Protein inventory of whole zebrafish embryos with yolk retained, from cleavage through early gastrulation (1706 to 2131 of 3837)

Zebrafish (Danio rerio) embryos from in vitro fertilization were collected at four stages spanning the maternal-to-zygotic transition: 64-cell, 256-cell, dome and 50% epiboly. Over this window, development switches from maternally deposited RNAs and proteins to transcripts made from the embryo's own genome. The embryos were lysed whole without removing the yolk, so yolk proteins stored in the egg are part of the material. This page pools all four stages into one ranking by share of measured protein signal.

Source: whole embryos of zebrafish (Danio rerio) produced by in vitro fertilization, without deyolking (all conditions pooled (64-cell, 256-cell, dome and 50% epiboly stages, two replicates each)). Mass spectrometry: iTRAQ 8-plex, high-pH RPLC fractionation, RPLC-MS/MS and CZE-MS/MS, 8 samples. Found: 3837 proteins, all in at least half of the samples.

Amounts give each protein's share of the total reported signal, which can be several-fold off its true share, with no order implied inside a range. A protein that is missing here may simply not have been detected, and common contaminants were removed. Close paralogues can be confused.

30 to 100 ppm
Id	Protein name
A0A0G2KU45	
A0A0G2L1F5	
A0A0G2L5F9	
A0A0R4IBD6	
A0A0R4IC95	
A0A0R4IG66	
A0A0R4IKR3	
A0A0R4ILH7	
A0A0R4IM96	
A0A0R4IPD5	
A0A0R4IPP1	
A0A0R4IQE8	
A0A0R4ITV5	
A0A0R4IUB5	
A0A0R4IWT6	
A0A0R4IXN4	
A0A140LGE1	
A0A286Y998	
A0A286YBQ6	
A0A2R8PWX7	
A0A2R8Q239	
A0A2R8Q3X2	
A0A2R8Q561	
A0A2R8Q6Z5	
A0A2R8Q9M3	
A0A2R8QCN1	
A0A2R8QFG4	
A0A2R8QFI9	
A0A2R8QJ20	
A0A2R8QSU7	
A2AV34	
A4FUM8	
A5WVQ1	
A5WVY0	
A8KBZ9	
aar2	Protein AAR2 homolog
abcc1	Multidrug resistance-associated protein 1
acot9.1	Acyl-CoA thioesterase 9, tandem duplicate 1
acsl1b	Long-chain-fatty-acid--CoA ligase
akap8l	A kinase (PRKA) anchor protein 8-like
ankrd13a	Ankyrin repeat domain 13A
anln	Anillin
apoda.2	Apolipoprotein D
arhgap35a	Rho GTPase-activating protein 35
arl3	ADP-ribosylation factor-like protein 3
arl6ip1	ADP-ribosylation factor-like 6 interacting protein
asf1bb	Histone chaperone asf1b-B
atp5f1e	ATP synthase F1 subunit epsilon
atp5l	ATP synthase subunit g
atp5mj	6.8 kDa mitochondrial proteolipid-like
atp6v0d1	V-type proton ATPase subunit d 1
B0R0I0	
B0R118	
B0S6K4	
B0UXH7	
B0UXV7	
B8A588	
B8JJ01	
baiap2l1a	BAR/IMD domain-containing adapter protein 2-like 1
baz1b	Tyrosine-protein kinase BAZ1B
bccip	Protein BCCIP homolog
bckdk	Protein-serine/threonine kinase
bin2b	Bridging integrator 2b
bpnt2	Inositol monophosphatase 3
c3a.6	Complement C3a, tandem duplicate 6
c8b	Complement component C8 beta chain
camk2d1	Calcium/calmodulin-dependent protein kinase type II delta 1 chain
carm1	Histone-arginine methyltransferase CARM1
cc2d1a	Coiled-coil and C2 domain-containing protein 1B
cc2d1b	Coiled-coil and C2 domain-containing protein 1B
ccdc134	Coiled-coil domain-containing protein 134
ccdc22	Coiled-coil domain-containing protein 22
cd68	Si:ch211-212k18.7
cdc5l	Cell division cycle 5-like protein
cdkal1	Threonylcarbamoyladenosine tRNA methylthiotransferase
cfb	C3/C5 convertase
chaf1a	Chromatin assembly factor 1 subunit A
chchd2	Chchd2l protein
chchd5	Coiled-coil-helix-coiled-coil-helix domain containing 5
chd7	Chromodomain-helicase-DNA-binding protein 7
cltcb	Clathrin heavy chain
clybl	Citramalyl-CoA lyase, mitochondrial
cnbpb	CCHC-type zinc finger, nucleic acid-binding protein b
cnn3b	Calponin
coa7	Cytochrome c oxidase assembly factor 7
cops4	COP9 signalosome complex subunit 4
cops8	COP9 signalosome complex subunit 8
cpb2	Carboxypeptidase B2 (plasma)
cpped1	Serine/threonine-protein phosphatase CPPED1
cpsf1	Cleavage and polyadenylation specificity factor subunit 1
cpsf2	Cleavage and polyadenylation specificity factor subunit 2
crk	Adapter molecule crk
cstf1	Cleavage stimulation factor subunit 1
ctps1b	CTP synthase
cyfip1	Cytoplasmic FMR1-interacting protein 1 homolog
dcxr	L-xylulose reductase
ddx23	Probable ATP-dependent RNA helicase DDX23
denr	Density-regulated protein
dgcr8	Microprocessor complex subunit DGCR8
dhps	Deoxyhypusine synthase
dhrs7b	Dehydrogenase/reductase SDR family member 7B
dnaja2a	DnaJ homolog subfamily A member 2
dpm1	Dolichol-phosphate mannosyltransferase subunit 1
dusp12	Dual specificity protein phosphatase 12
dvr1	Protein DVR-1
dync1li1	Dynein light intermediate chain
E7EXN0	
E7F307	
E7F4R0	
E7F7Y8	
E7F8R3	
E7FCL4	
E7FE08	
E7FFM8	
eif2b2	Translation initiation factor eIF2B subunit beta
eif2s1a	Eukaryotic translation initiation factor 2 subunit 1
eif3jb	Eukaryotic translation initiation factor 3 subunit J-B
eif3m	Eukaryotic translation initiation factor 3 subunit M
eif4a3	Eukaryotic initiation factor 4A-III
eif4e3	Eukaryotic translation initiation factor 4E type 3
eif4ebp1	Eukaryotic translation initiation factor 4E-binding protein 1
eloca	Elongin-C
elp2	Elongator complex protein 2
eps15	Epidermal growth factor receptor pathway substrate 15
ewsr1b	EWS RNA-binding protein 1b
exoc6b	Exocyst complex component
F1Q685	
F1Q6S4	
F1Q6W2	
F1Q8Q6	
F1QAL6	
F1QCJ5	
F1QEW3	
F1QGI2	
F1QGP3	
F1QHC5	
F1QI32	
F1QJ48	
F1QKP8	
F1QLH0	
F1QM15	
F1QP01	
F1QPG1	
F1QQ30	
F1QQU4	
F1QRR5	
F1QT63	
F1QVG9	
F1QW04	
F1QW05	
F1QWD3	
F1QXJ4	
F1QYD0	
F1R0C4	
F1R0E4	
F1R2H0	
F1R3Q3	
F1R3X0	
F1R611	
F1R759	
F1R7N1	
F1RAC4	
F1RAN8	
F1RD51	
F1RDB7	
F6NIX9	
F8W384	
F8W411	
F8W4T4	
fam76b	Protein FAM76B
faua	FAU ubiquitin-like and ribosomal protein S30 fusion a
fbxw11b/fbxw11a	F-box and WD repeat domain-containing 11-B
fen1	Flap endonuclease 1
fga	Fibrinogen alpha chain
fj16a03	Uncharacterized protein LOC335475 precursor
fkbp10b	peptidylprolyl isomerase
focad	Focadhesin
galk2	N-acetylgalactosamine kinase
gatad2ab	GATA zinc finger domain containing 2Ab isoform X6
gba1	Glucosylceramidase
gemin7	Gem (nuclear organelle)-associated protein 7
gemin8	Gem (nuclear organelle)-associated protein 8
get4	Golgi to ER traffic protein 4 homolog
gfm1	Elongation factor G, mitochondrial
glmp	Glycosylated lysosomal membrane protein
gna11a	Guanine nucleotide-binding protein subunit alpha
gnai2a	Guanine nucleotide-binding protein G(i) subunit alpha-2
gopc	Golgi-associated PDZ and coiled-coil motif-containing protein
gpkow	G-patch domain and KOW motifs-containing protein
gpm6bb	DMgamma2
grb2b	Growth factor receptor-bound protein 2
gripap1	GRIP1-associated protein 1
grpel1	GrpE protein homolog
gsna	Gelsolin
gstt1a	glutathione transferase
hccsb	Holocytochrome c-type synthase
hdac10	Polyamine deacetylase HDAC10
hdr	Hematopoietic death receptor
heatr3	HEAT repeat-containing 3
herc4	HECT and RLD domain-containing E3 ubiquitin protein ligase 4
hgs	Hepatocyte growth factor-regulated tyrosine kinase substrate
hint1	Histidine triad nucleotide-binding protein 1
hip1	Huntingtin-interacting protein 1
hnmt	Histamine N-methyltransferase
hnrnpc	Heterogeneous nuclear ribonucleoprotein C
hopx	Homeodomain-only protein
hpf1	Histone PARylation factor 1
hprt1	Hypoxanthine phosphoribosyltransferase
hsdl1	Inactive hydroxysteroid dehydrogenase-like protein 1
I3IT16	
ical1	Islet cell autoantigen 1-like
ide	Insulin-degrading enzyme
ilf3a	Interleukin enhancer-binding factor 3a
im:7157354	Cystatin-like precursor
ipo8	Importin-8
irf5	Interferon regulatory factor 5
isy1	Pre-mRNA-splicing factor ISY1 homolog
jpt2	Jupiter microtubule associated homolog 2
kdm1a	Lysine-specific histone demethylase
kif1b	plus-end-directed kinesin ATPase
kif3b	Kinesin-like protein KIF3B
kifc1	Kinesin-like protein
klhdc4	Kelch domain-containing 4
kntc1	Kinetochore-associated 1
kpna6	Importin subunit alpha
kyat1	Kynurenine aminotransferase 1
lancl2	LanC-like protein 2
lnpka	Endoplasmic reticulum junction formation protein lunapark-A
lnx2b	Ligand of Numb protein X 2b isoform X1
lrrc40	Leucine-rich repeat-containing protein 40
lsg1	Large subunit GTPase 1 homolog
lsm3	U6 snRNA-associated Sm-like protein LSm3
lsm8	U6 snRNA-associated Sm-like protein LSm8
lygl1	Lysozyme g
lyrm4	LYR motif-containing protein 4
map1ab	Microtubule-associated protein 1A isoform X1
mapk14a	Mitogen-activated protein kinase 14A
mat2aa	S-adenosylmethionine synthase
mboat7	Membrane-bound acylglycerophosphatidylinositol O-acyltransferase mboat7
mcu	Calcium uniporter protein, mitochondrial
med22	Mediator of RNA polymerase II transcription subunit 22
mgarpa	Si:ch211-235e9.8
mms19	MMS19 nucleotide excision repair protein homolog
mrpl12	Large ribosomal subunit protein bL12m
mrpl23	Large ribosomal subunit protein uL23m
mrpl39	Large ribosomal subunit protein mL39
mrpl40	Large ribosomal subunit protein mL40
mrpl53	Large ribosomal subunit protein mL53
mrps21	28S ribosomal protein S21, mitochondrial
mrps25	Small ribosomal subunit protein mS25
mrps31	Small ribosomal subunit protein mS31
mta2	Metastasis-associated 1 family, member 2
mtif3	Mitochondrial translational initiation factor 3
mvd	Diphosphomevalonate decarboxylase
mybbp1a	Myb-binding protein 1A-like protein
nagk	N-acetyl-D-glucosamine kinase
nanog	Nanog
ncaph	Condensin complex subunit 2
ncaph2	Condensin-2 complex subunit H2
ndrg3b	Protein NDRG2
ndufb5	NADH dehydrogenase [ubiquinone] 1 beta subcomplex subunit 5, mitochondrial
nelfa	Negative elongation factor A
nfxl1	Nuclear transcription factor, X-box-binding-like 1
nop58	Nucleolar protein 58
npc2	NPC intracellular cholesterol transporter 2
nucks1a	Nuclear casein kinase and cyclin-dependent kinase substrate 1
nudt5	ADP-sugar pyrophosphatase
nuf2	Kinetochore protein Nuf2
nup188	Nucleoporin NUP188
nup62l	Nuclear pore glycoprotein p62
nup85	Nuclear pore complex protein Nup85
nutf2l	Nuclear transport factor 2
orc3	Origin recognition complex subunit 3
osbpl9	Oxysterol-binding protein
otud6b	Deubiquitinase OTUD6B
oxsr1b	Serine/threonine-protein kinase OSR1
pak2a	non-specific serine/threonine protein kinase
pam16	Mitochondrial import inner membrane translocase subunit tim16
parga	poly(ADP-ribose) glycohydrolase
parp14rs1	Poly [ADP-ribose] polymerase
parp2	Poly [ADP-ribose] polymerase
patl1	Protein PAT1 homolog 1
patl2	PAT1 homolog 2
pbdc1	Polysaccharide biosynthesis domain-containing 1
pcbd1	Pterin-4-alpha-carbinolamine dehydratase
pcnt	Pericentrin
pdcl	Phosducin-like
pdhx	Dihydrolipoamide acetyltransferase component of pyruvate dehydrogenase complex
pdp1	[Pyruvate dehydrogenase [acetyl-transferring]]-phosphatase 1, mitochondrial
pelp1	Proline-, glutamic acid- and leucine-rich protein 1
pex14	Peroxisomal membrane protein PEX14
phf5a	MCG1346-like protein
pias4a	E3 SUMO-protein ligase PIAS4-A
picalma	Phosphatidylinositol-binding clathrin assembly protein
pik3c3	Phosphatidylinositol 3-kinase catalytic subunit type 3
pip4k2c	Phosphatidylinositol 5-phosphate 4-kinase type-2 gamma
polr2c	DNA-directed RNA polymerase II subunit RPB3
ppfibp1a	PPFIA-binding protein 1a
ppih	Peptidyl-prolyl cis-trans isomerase
prcc	Proline-rich mitotic checkpoint control factor
prim2	DNA primase large subunit
prkaa1	5'-AMP-activated protein kinase catalytic subunit alpha-1
prmt3	Protein arginine N-methyltransferase 3
prpf39	Pre-mRNA-processing factor 39
prpf40a	Pre-mRNA-processing factor 40 homolog A
prpf6	Pre-mRNA-processing factor 6
psap	Prosaposin
psmb4	Proteasome subunit beta
psme3ip1	PSME3-interacting protein isoform X2
ptgdsb.1	Lipocalin-type prostaglandin D synthase-like protein
pttg1ipb	PTTG1 interacting protein b precursor
purb	Transcriptional regulator protein Pur-beta
pus1	Pseudouridylate synthase 1 homolog
pwp1	Periodic tryptophan protein 1 homolog
Q1LVG7	
Q1LWX6	
Q24JW2	
Q4VBT6	
Q5RIX5	
Q5TZ84	
Q5TZA5	
Q6NYQ4	
Q6TNR0	
Q7SZY8	
qsox1	Sulfhydryl oxidase
rab18b	Ras-related protein Rab-18-B
rbm17	Splicing factor 45
rbm8a	RNA-binding protein 8A
rhebl1	GTP-binding protein Rheb
rnasel2	RNase 2
rps27.1	40S ribosomal protein S27
rps6ka3a	Ribosomal protein S6 kinase
rpusd4	Pseudouridylate synthase RPUSD4, mitochondrial
rragcb	Ras-related GTP-binding protein
rtraf	RNA transcription, translation and transport factor protein
sart1	Spliceosome-associated factor 1, recruiter of U4/U6.U5 tri-snRNP
sass6	Spindle assembly abnormal protein 6 homolog
sec24b	SEC24 homolog B, COPII coat complex component
selenoo1	Protein adenylyltransferase SelO-1, mitochondrial
sephs1	Selenide, water dikinase 1
sept8a	Septin-8-A
serpinc1	Antithrombin-III
sh3gl2a	SH3 domain-containing GRB2-like 2a, endophilin A1
si:ch1073-126c3.2	Si:ch1073-126c3.2
si:ch211-113a14.18	Histone H1
si:ch211-136m16.8	Early endosome antigen 1
si:ch211-197h24.6	Si:ch211-197h24.6
si:ch73-15b2.5	Rho guanine nucleotide exchange factor 19
si:ch73-173p19.1	Si:ch73-173p19.1
si:dkey-7j14.6	Si:dkey-7j14.6
skic8	Superkiller complex protein 8
slc44a2	Choline transporter-like protein 2
slka	non-specific serine/threonine protein kinase
smad5	Mothers against decapentaplegic homolog 5
smarcad1a	SWI/SNF-related matrix-associated actin-dependent regulator of chromatin subfamily A containing DEAD/H box 1A
smfn	Oligoribonuclease, mitochondrial
smn1	Survival motor neuron protein 1
smu1	WD40 repeat-containing protein SMU1
snrpa	U1 small nuclear ribonucleoprotein A
snrpa1	Small nuclear ribonucleoprotein polypeptide A'
snrpd1	Small nuclear ribonucleoprotein Sm D1
snrpe	Small nuclear ribonucleoprotein E
spdl1	Protein Spindly
srp54	Signal recognition particle subunit SRP54
srsf9	Serine/arginine-rich splicing factor 9
stx4	Placental syntaxin 4A
sufu	Suppressor of fused homolog
sybl1	Vesicle-associated membrane protein 7
syncrip	Heterogeneous nuclear ribonucleoprotein Q
syvn1	E3 ubiquitin-protein ligase synoviolin
taf6l	TAF6-like RNA polymerase II p300/CBP-associated factor-associated factor 65 kDa subunit 6L
tardbpb	TAR DNA-binding protein 43
tbl2	Transducin beta-like 2
tex264a	Testis-expressed 264, ER-phagy receptor a
thy1	Thy-1 cell surface antigen
timm29	Mitochondrial import inner membrane translocase subunit Tim29
tmed2	Transmembrane emp24 domain trafficking protein 2
tmed7	Transmembrane emp24 domain-containing protein 7
tmem263	Transmembrane protein 263
tmem9b	TMEM9 domain family, member B
tmprss4b	Transmembrane protease serine 4b
tmtc3	Protein O-mannosyl-transferase TMTC3
tomm40	Mitochondrial import receptor subunit TOM40 homolog
tpp1	Tripeptidyl-peptidase 1
trnt1	CCA tRNA nucleotidyltransferase 1, mitochondrial
tsfm	Elongation factor Ts, mitochondrial
ttyh2l	Protein tweety homolog 2-like
twf1b	Twinfilin-1
tyw1	S-adenosyl-L-methionine-dependent tRNA 4-demethylwyosine synthase TYW1
u2af2b	Splicing factor U2AF subunit
uap1	UDP-N-acetylhexosamine pyrophosphorylase
ubap1	Ubiquitin-associated protein 1
ubap2l	Ubiquitin-associated protein 2-like
ube2na	Ube2n protein
ube2t	Ubiquitin-conjugating enzyme E2 T
ubfd1	Ubiquitin domain-containing protein UBFD1
ubl3b	Ubiquitin-like protein
ubxn1	UBX domain-containing protein 1
unm_hu7910	Aspartyl/asparaginyl beta-hydroxylase isoform X3
uqcc3	Ubiquinol-cytochrome-c reductase complex assembly factor 3
use1	Vesicle transport protein USE1
usp11	Ubiquitin carboxyl-terminal hydrolase
utp4	Cirrhosis, autosomal recessive 1A (Cirhin)
vps26a	Vacuolar protein sorting-associated protein 26A
vps26b	Vacuolar protein sorting-associated protein 26B
vps35	Vacuolar protein sorting-associated protein 35
vps35l	VPS35 endosomal protein-sorting factor-like
vps37ba	VPS37B subunit of ESCRT-I
wdr36	WD repeat domain 36
X1WFA0	
xpo1a	Exportin-1
xpo4	Exportin-4
xpo7	Exportin-7
xrcc1	DNA repair protein XRCC1
yipf3	Protein YIPF3
yme1l1b	ATP-dependent zinc metalloprotease YME1L1
ythdf1	YTH domain-containing family protein
ywhaqb	14-3-3 protein theta
zc3h4	Zinc finger CCCH domain-containing protein 4
zcchc8	Zinc finger CCHC domain-containing protein 8 isoform X2
zgc:110319	NFU1 iron-sulfur cluster scaffold homolog, mitochondrial
zgc:114188	Small ribosomal subunit protein eS17
zgc:55781	UPF0415 protein C7orf25 homolog
zgc:56685	Histone H2A
znf622	Cytoplasmic 60S subunit biogenesis factor ZNF622
znf830	Zinc finger protein 830